# Fatty acids, eicosanoids and bile acids in plasma of chow-fed 129S1/SvImJ mice

Plasma from 129S1/SvImJ mice kept on standard chow was collected after a 2-hour fast. It was analysed by reversed-phase LC-MS in negative ion mode using a targeted panel of free fatty acids, eicosanoids, sphingosine-1-phosphate and bile acids.

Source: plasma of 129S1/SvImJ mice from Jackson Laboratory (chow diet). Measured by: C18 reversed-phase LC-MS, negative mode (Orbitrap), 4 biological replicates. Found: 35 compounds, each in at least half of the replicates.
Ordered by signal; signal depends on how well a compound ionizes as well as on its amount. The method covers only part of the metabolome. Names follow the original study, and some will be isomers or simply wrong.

1. Tauromuricholic acid
2. DHA
3. S1P
4. Taurocholic acid
5. 12(S)-HETE
6. Arachidonic acid
7. Linoleic acid
8. Taurohyodeoxycholic acid or Tauroursodeoxycholic acid
9. EPA
10. Oleic acid
11. Taurochenodeoxycholic acid
12. Palmitic acid
13. Taurodeoxycholic acid
14. Docosapentaenoic acid
15. Palmitoleic acid
16. Stearic acid
17. Deoxycholic acid
18. gamma-Linolenic acid
19. 11-HETE
20. 15(S)-HETE
21. Cholic acid
22. Taurolithocholic acid
23. beta-Muricholic acid
24. PGE2
25. Myristic acid
26. 8,11,14-Eicosatrienoic acid
27. Adrenic acid
28. 5-HETE
29. Myristoleic acid
30. LTB4
31. Hyodeoxycholic acid or Ursodeoxycholic acid
32. PGF2alpha
33. Glycocholic acid
34. Glycodeoxycholic acid
35. Glycochenodeoxycholic acid

Taurine-conjugated bile acids, led by tauromuricholic acid, rank far above their glycine conjugates. This is expected in mice, which conjugate bile acids mainly with taurine and make muricholic acids in the liver. Sphingosine-1-phosphate ranks high; it is carried in plasma on lipoproteins and albumin and is partly supplied by red cells.